**VIT_11s0016g02950, Profilin, Vitis vinifera [D7TBE7]**

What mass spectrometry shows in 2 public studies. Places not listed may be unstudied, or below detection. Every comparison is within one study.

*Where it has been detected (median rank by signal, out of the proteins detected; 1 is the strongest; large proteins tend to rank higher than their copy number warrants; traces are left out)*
  leaf petiole (Vitis vinifera with Grapevine red blotch virus)  #900 of 4000 (1 study)
  leaf petiole  #910 of 3900 (1 study)
  berry mesocarp  #850 of 1400 (1 study)
  young leaf  #1600 of 2400 (1 study)
  young leaf (Vitis vinifera with Grapevine red blotch virus)  #1600 of 2400 (1 study)
  leaf  #1900 of 2900 (1 study)
  leaf (Vitis vinifera with Grapevine red blotch virus)  #2000 of 3000 (1 study)

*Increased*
  veraison vs pre-veraison [berry mesocarp of Niagara Rosada grapevine]: 2.4-fold (n=3)
  post-veraison vs pre-veraison [berry mesocarp of Niagara Rosada grapevine]: 2.6-fold (n=3)